# Bacillus subtilis hpr (DNA-binding transcriptional repressor ScoC) [P11065]

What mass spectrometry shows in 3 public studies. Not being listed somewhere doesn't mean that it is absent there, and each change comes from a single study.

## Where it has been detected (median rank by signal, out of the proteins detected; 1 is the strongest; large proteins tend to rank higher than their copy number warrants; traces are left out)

- pellicle biofilm  rank 1000 of 2500 (1 study)
- cultured cells  rank 940 of 1900 (2 studies, 850 to 1000)

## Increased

- transition phase vs late exponential phase, wild type [Bacillus subtilis 168 cells grown in LB]: 1.9-fold (n=4)

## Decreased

- ymcA deletion vs wild type, before heat shock [Bacillus subtilis cultures grown in LB medium at 37 °C]: 3.2-fold (n=3)
- ymcA deletion vs wild type, 60 min after shift to 54 °C [Bacillus subtilis cultures grown in LB medium at 37 °C]: 4.2-fold (n=3)
- ymcA deletion vs wild type, late exponential phase [Bacillus subtilis 168 cells grown in LB]: 4.6-fold (n=4)
- 20 h vs 8 h of biofilm growth [pellicle biofilm of Bacillus subtilis NCIB 3610]: 2.3-fold (n=3)
- 32 h vs 8 h of biofilm growth [pellicle biofilm of Bacillus subtilis NCIB 3610]: 1.9-fold (n=3)